**LOC100794313 Formate dehydrogenase, mitochondrial, Glycine max**

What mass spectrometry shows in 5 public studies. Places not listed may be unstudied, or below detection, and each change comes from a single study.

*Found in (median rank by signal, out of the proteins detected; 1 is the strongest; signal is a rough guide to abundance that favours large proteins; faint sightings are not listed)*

• seed — no. 31 of 98 (1 study)
• leaf — no. 450 of 850 (1 study)
• radicle — no. 1300 of 3100 (1 study)
• root — no. 2900 of 5500 (1 study)

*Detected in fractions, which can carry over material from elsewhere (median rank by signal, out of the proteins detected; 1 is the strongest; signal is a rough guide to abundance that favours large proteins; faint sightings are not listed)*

• seed, protein isolate — no. 23 of 220 (1 study)

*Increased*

• roots including hypocotyl of 4-day-old soybean seedlings, cultivar Enrei | flooding (2 days) vs non-flooded, in wild type | 1.7-fold (n=3)
• roots including hypocotyl of 4-day-old soybean seedlings, flooding-tolerant mutant line | flooding (2 days) vs non-flooded, in mutant line | 1.5-fold (n=3)